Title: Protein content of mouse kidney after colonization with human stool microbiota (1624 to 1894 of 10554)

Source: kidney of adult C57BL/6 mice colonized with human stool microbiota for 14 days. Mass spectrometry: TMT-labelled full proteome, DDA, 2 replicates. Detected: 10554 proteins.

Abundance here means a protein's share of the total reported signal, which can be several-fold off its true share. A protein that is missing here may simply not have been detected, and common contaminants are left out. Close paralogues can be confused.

symbol	protein	share (ppm)
Ccdc47	PAT complex subunit CCDC47	93
Ddx17	Probable ATP-dependent RNA helicase DDX17	93
Ndufb9	NADH dehydrogenase [ubiquinone] 1 beta subcomplex subunit 9	93
Hnrnpf	Heterogeneous nuclear ribonucleoprotein F	93
Flad1	FAD synthase	93
Pdap1	28 kDa heat- and acid-stable phosphoprotein	92
Poldip2	Polymerase delta-interacting protein 2	92
Maob	Amine oxidase [flavin-containing] B	92
Slc5a1	Sodium/glucose cotransporter 1	92
Adam10	Disintegrin and metalloproteinase domain-containing protein 10	92
Gapvd1	GTPase-activating protein and VPS9 domain-containing protein 1	92
Adsl	Adenylosuccinate lyase	92
Synrg	Synergin gamma	92
Samhd1	Deoxynucleoside triphosphate triphosphohydrolase SAMHD1	92
Elavl1	ELAV-like protein 1	92
Tgoln1	Trans-Golgi network integral membrane protein 1	92
Mavs	Mitochondrial antiviral-signaling protein	92
Ccdc51	Mitochondrial potassium channel	91
Ptk2b	Protein-tyrosine kinase 2-beta	91
Vps4a	Vacuolar protein sorting-associated protein 4A	91
Rab11fip5	Rab11 family-interacting protein 5	91
Egfr	Epidermal growth factor receptor	91
Ilf2	Interleukin enhancer-binding factor 2	91
Nsdhl	Sterol-4-alpha-carboxylate 3-dehydrogenase, decarboxylating	91
Psmb1	Proteasome subunit beta type-1	91
Emilin1	EMILIN-1	91
Mapre2	Microtubule-associated protein RP/EB family member 2	91
Ist1	IST1 homolog	91
Pxn	Paxillin	91
Clasp2	CLIP-associating protein 2	90
Mrps31	Small ribosomal subunit protein mS31	90
Rala	Ras-related protein Ral-A	90
Sgpl1	Sphingosine-1-phosphate lyase 1	90
Rigi	Antiviral innate immune response receptor RIG-I	90
Shank3	SH3 and multiple ankyrin repeat domains protein 3	90
Eif3j1	Eukaryotic translation initiation factor 3 subunit J-A	90
Mipep	Mitochondrial intermediate peptidase	90
Cops4	COP9 signalosome complex subunit 4	90
Hspa2	Heat shock-related 70 kDa protein 2	90
Hectd1	E3 ubiquitin-protein ligase HECTD1	90
Ces1	Liver carboxylesterase 1	90
Gmpr2	GMP reductase 2	89
Exoc5	Exocyst complex component 5	89
Rbm5	RNA-binding protein 5	89
Sh3bgrl2	SH3 domain-binding glutamic acid-rich-like protein 2	89
Hmgcs1	Hydroxymethylglutaryl-CoA synthase, cytoplasmic	89
Copg2	Coatomer subunit gamma-2	89
Itpr2	Inositol 1,4,5-trisphosphate-gated calcium channel ITPR2	89
Atp13a1	Endoplasmic reticulum transmembrane helix translocase	89
Pgp	Glycerol-3-phosphate phosphatase	89
Cenpv	Centromere protein V	89
Hapln1	Hyaluronan and proteoglycan link protein 1	89
Golga5	Golgin subfamily A member 5	89
Rhot1	Mitochondrial Rho GTPase 1	89
Eftud2	116 kDa U5 small nuclear ribonucleoprotein component	89
Mink1	Misshapen-like kinase 1	89
Ak1	Adenylate kinase isoenzyme 1	88
Lamp2	Lysosome-associated membrane glycoprotein 2	88
Chordc1	Cysteine and histidine-rich domain-containing protein 1	88
Niban1	Protein Niban 1	88
Echdc3	Enoyl-CoA hydratase domain-containing protein 3, mitochondrial	88
A1cf	APOBEC1 complementation factor	88
Dlg2	Disks large homolog 2	88
Plcb3	1-phosphatidylinositol 4,5-bisphosphate phosphodiesterase beta-3	88
Ddx19a	ATP-dependent RNA helicase DDX19A	88
Sptbn4	Spectrin beta chain	88
Pip4k2c	Phosphatidylinositol 5-phosphate 4-kinase type-2 gamma	88
Slc27a4	Long-chain fatty acid transport protein 4	88
Gna13	Guanine nucleotide-binding protein subunit alpha-13	88
Baz1b	Tyrosine-protein kinase BAZ1B	88
Syngap1	Ras/Rap GTPase-activating protein SynGAP	88
Rab8a	Ras-related protein Rab-8A	88
Slc12a2	Solute carrier family 12 member 2	88
Psmd5	26S proteasome non-ATPase regulatory subunit 5	88
Hmgn3	High mobility group nucleosome-binding domain-containing protein 3	87
Psmb3	Proteasome subunit beta type-3	87
Galnt11	Polypeptide N-acetylgalactosaminyltransferase 11	87
Mon2	Protein MON2 homolog	87
Agrn	Agrin	87
Ccdc22	Coiled-coil domain-containing protein 22	87
Srp14	Signal recognition particle 14 kDa protein	87
Arhgdib	Rho GDP-dissociation inhibitor 2	87
Cops3	COP9 signalosome complex subunit 3	87
Slc16a1	Monocarboxylate transporter 1	87
Thbs1	Thrombospondin-1	87
Tardbp	TAR DNA-binding protein 43	87
Phyhipl	Phytanoyl-CoA hydroxylase-interacting protein-like	87
Sf3a3	Splicing factor 3A subunit 3	87
Usp4	Ubiquitin carboxyl-terminal hydrolase 4	87
Supt5h	Transcription elongation factor SPT5	86
Tmx1	Thioredoxin-related transmembrane protein 1	86
Rps29	Small ribosomal subunit protein uS14	86
Gbf1	Golgi-specific brefeldin A-resistance guanine nucleotide exchange factor 1	86
Ttc38	Tetratricopeptide repeat protein 38	86
Exoc7	Exocyst complex component 7	86
Rtn4ip1	NAD(P)H oxidoreductase RTN4IP1, mitochondrial	86
Celf1	CUGBP Elav-like family member 1	86
Prkaa1	5'-AMP-activated protein kinase catalytic subunit alpha-1	86
Ces1e	Carboxylesterase 1E	86
Ccs	Copper chaperone for superoxide dismutase	86
Zc3h15	Zinc finger CCCH domain-containing protein 15	86
Atxn2l	Ataxin-2-like protein	86
Dnase1	Deoxyribonuclease-1	86
Isoc2a	Isochorismatase domain-containing protein 2A	86
Yme1l1	ATP-dependent zinc metalloprotease YME1L1	85
Znf638	Zinc finger protein 638	85
Wars1	Tryptophan--tRNA ligase, cytoplasmic	85
Hook2	Protein Hook homolog 2	85
Tns2	Tensin-2	85
Ubxn1	UBX domain-containing protein 1	85
Coq6	Ubiquinone biosynthesis monooxygenase COQ6, mitochondrial	85
Nup210	Nuclear pore membrane glycoprotein 210	85
Pkn1	Serine/threonine-protein kinase N1	85
Flii	Protein flightless-1 homolog	85
Gna11	Guanine nucleotide-binding protein subunit alpha-11	85
Daam1	Disheveled-associated activator of morphogenesis 1	85
Pik3c3	Phosphatidylinositol 3-kinase catalytic subunit type 3	85
Sbf1	Myotubularin-related protein 5	85
Ogt	UDP-N-acetylglucosamine--peptide N-acetylglucosaminyltransferase 110 kDa subunit	85
Hsd17b2	Estradiol 17-beta-dehydrogenase 2	85
Usp8	Ubiquitin carboxyl-terminal hydrolase 8	84
Mrps7	Small ribosomal subunit protein uS7m	84
Set	Protein SET	84
Dysf	Dysferlin	84
Prkar1a	cAMP-dependent protein kinase type I-alpha regulatory subunit	84
Acacb	Acetyl-CoA carboxylase 2	84
Slc30a9	Proton-coupled zinc antiporter SLC30A9, mitochondrial	84
Cadm4	Cell adhesion molecule 4	84
Ptk2	Focal adhesion kinase 1	84
Snw1	SNW domain-containing protein 1	84
Klc1	Kinesin light chain 1	84
Trnt1	CCA tRNA nucleotidyltransferase 1, mitochondrial	83
Luzp1	Leucine zipper protein 1	83
Son	Protein SON	83
Hnrnpll	Heterogeneous nuclear ribonucleoprotein L-like	83
Psmd9	26S proteasome non-ATPase regulatory subunit 9	83
Rabep1	Rab GTPase-binding effector protein 1	83
Pgm2	Phosphopentomutase	83
Ywhaq	14-3-3 protein theta	83
Mrps5	Small ribosomal subunit protein uS5m	83
Xpo7	Exportin-7	83
Q91WE4	UPF0729 protein C18orf32 homolog	83
Ptprd	Receptor-type tyrosine-protein phosphatase delta	83
Rad23a	UV excision repair protein RAD23 homolog A	83
Slc22a2	Solute carrier family 22 member 2	83
Psmd14	26S proteasome non-ATPase regulatory subunit 14	83
Chp1	Calcineurin B homologous protein 1	82
Unc45a	Protein unc-45 homolog A	82
Galk1	Galactokinase	82
Hexb	Beta-hexosaminidase subunit beta	82
Acot11	Acyl-coenzyme A thioesterase 11	82
Yars2	Tyrosine--tRNA ligase, mitochondrial	82
Hcfc1	Host cell factor 1	82
Nme3	Nucleoside diphosphate kinase 3	82
Psma2	Proteasome subunit alpha type-2	82
Rab35	Ras-related protein Rab-35	82
Cyp4a10	Cytochrome P450 4A10	82
Esyt1	Extended synaptotagmin-1	82
Cad	Multifunctional protein CAD	82
Pfdn2	Prefoldin subunit 2	82
Tmx2	Thioredoxin-related transmembrane protein 2	81
Renbp	N-acylglucosamine 2-epimerase	81
Psd3	PH and SEC7 domain-containing protein 3	81
Miox	Inositol oxygenase	81
Clpp	ATP-dependent Clp protease proteolytic subunit, mitochondrial	81
Trip12	E3 ubiquitin-protein ligase TRIP12	81
Fcho2	F-BAR domain only protein 2	81
Glb1	Beta-galactosidase	81
Mtdh	Protein LYRIC	81
Skic2	Superkiller complex protein 2	81
Tmem214	Transmembrane protein 214	81
Nrdc	Nardilysin	81
Sec23a	Protein transport protein Sec23A	81
Ptpn6	Tyrosine-protein phosphatase non-receptor type 6	81
Ppp1r1a	Protein phosphatase 1 regulatory subunit 1A	81
Flot2	Flotillin-2	81
Eif3f	Eukaryotic translation initiation factor 3 subunit F	81
Ufl1	E3 UFM1-protein ligase 1	81
Mrps30	Large ribosomal subunit protein mL65	81
Asph	Aspartyl/asparaginyl beta-hydroxylase	81
Slc25a23	Mitochondrial adenyl nucleotide antiporter SLC25A23	81
Anxa3	Annexin A3	81
Ahctf1	Protein ELYS	80
Gpm6a	Neuronal membrane glycoprotein M6-a	80
Hnrnpa1	Heterogeneous nuclear ribonucleoprotein A1	80
Fyco1	FYVE and coiled-coil domain-containing protein 1	80
Nudt2	Bis(5'-nucleosyl)-tetraphosphatase [asymmetrical]	80
Txndc17	Thioredoxin domain-containing protein 17	80
Farp2	FERM, ARHGEF and pleckstrin domain-containing protein 2	80
Coq8a	Atypical kinase COQ8A, mitochondrial	80
Crk	Adapter molecule crk	80
Sntb2	Beta-2-syntrophin	80
Mtif2	Translation initiation factor IF-2, mitochondrial	80
Eif3m	Eukaryotic translation initiation factor 3 subunit M	80
Umps	Uridine 5'-monophosphate synthase	80
Lrrk2	Leucine-rich repeat serine/threonine-protein kinase 2	80
Napa	Alpha-soluble NSF attachment protein	80
Bpgm	Bisphosphoglycerate mutase	80
Naprt	Nicotinate phosphoribosyltransferase	80
Arfgap2	ADP-ribosylation factor GTPase-activating protein 2	80
Atp6v1c2	V-type proton ATPase subunit C 2	80
Aarsd1	Alanyl-tRNA editing protein Aarsd1	80
Purb	Transcriptional regulator protein Pur-beta	80
Cul2	Cullin-2	79
Pfn2	Profilin-2	79
Mgst3	Glutathione S-transferase 3, mitochondrial	79
Pitpnb	Phosphatidylinositol transfer protein beta isoform	79
Igbp1	Immunoglobulin-binding protein 1	79
Rps17	Small ribosomal subunit protein eS17	79
Hdac1	Histone deacetylase 1	79
Vps8	Vacuolar protein sorting-associated protein 8 homolog	79
Hacl1	2-hydroxyacyl-CoA lyase 1	79
Mtus1	Microtubule-associated tumor suppressor 1 homolog	79
Cyfip1	Cytoplasmic FMR1-interacting protein 1	79
Pmm2	Phosphomannomutase 2	79
Stat1	Signal transducer and activator of transcription 1	79
Scrib	Protein scribble homolog	79
Nucb2	Nucleobindin-2	79
Clasp1	CLIP-associating protein 1	78
S100a11	Protein S100-A11	78
Tsfm	Elongation factor Ts, mitochondrial	78
Cacybp	Calcyclin-binding protein	78
Tor1aip1	Torsin-1A-interacting protein 1	78
Syap1	Synapse-associated protein 1	78
Letmd1	LETM1 domain-containing protein 1	78
Hnrnpr	Heterogeneous nuclear ribonucleoprotein R	78
Llgl2	LLGL scribble cell polarity complex component 2	78
Pik3c2a	Phosphatidylinositol 4-phosphate 3-kinase C2 domain-containing subunit alpha	78
Psme2	Proteasome activator complex subunit 2	78
Sap18	Histone deacetylase complex subunit SAP18	78
Ube3a	Ubiquitin-protein ligase E3A	78
Mrps9	Small ribosomal subunit protein uS9m	78
Sipa1l1	Signal-induced proliferation-associated 1-like protein 1	78
Oxsr1	Serine/threonine-protein kinase OSR1	78
Camsap3	Calmodulin-regulated spectrin-associated protein 3	77
Luc7l2	Putative RNA-binding protein Luc7-like 2	77
Rims1	Regulating synaptic membrane exocytosis protein 1	77
Vps35l	VPS35 endosomal protein-sorting factor-like	77
QNG1	Queuosine 5'-phosphate N-glycosylase/hydrolase	77
Gps1	COP9 signalosome complex subunit 1	77
Eps8	Epidermal growth factor receptor kinase substrate 8	77
Rras	Ras-related protein R-Ras	77
Ttc36	Tetratricopeptide repeat protein 36	77
Pals1	Protein PALS1	77
Aprt	Adenine phosphoribosyltransferase	77
Snx4	Sorting nexin-4	77
Ddi2	Protein DDI1 homolog 2	77
Vps50	Syndetin	76
Tmed2	Transmembrane emp24 domain-containing protein 2	76
Nf1	Neurofibromin	76
Lum	Lumican	76
Dctn3	Dynactin subunit 3	76
Irgm1	Immunity-related GTPase family M protein 1	76
Vps53	Vacuolar protein sorting-associated protein 53 homolog	76
Mrpl20	Large ribosomal subunit protein bL20m	76
Nlrx1	NLR family member X1	76
Smchd1	Structural maintenance of chromosomes flexible hinge domain-containing protein 1	76
Ctsz	Cathepsin Z	76
Pcdh1	Protocadherin 1	76
Scfd1	Sec1 family domain-containing protein 1	76
Psme4	Proteasome activator complex subunit 4	76
Cdk5rap3	CDK5 regulatory subunit-associated protein 3	76
Myo1e	Unconventional myosin-Ie	76
Opa3	Optic atrophy 3 protein homolog	76
Arpc5l	Actin-related protein 2/3 complex subunit 5-like protein	75
Strn	Striatin	75
Acot2	Acyl-coenzyme A thioesterase 2, mitochondrial	75
Stag2	Cohesin subunit SA-2	75
Tm9sf4	Transmembrane 9 superfamily member 4	75
Nploc4	Nuclear protein localization protein 4 homolog	75
Ddx6	Probable ATP-dependent RNA helicase DDX6	75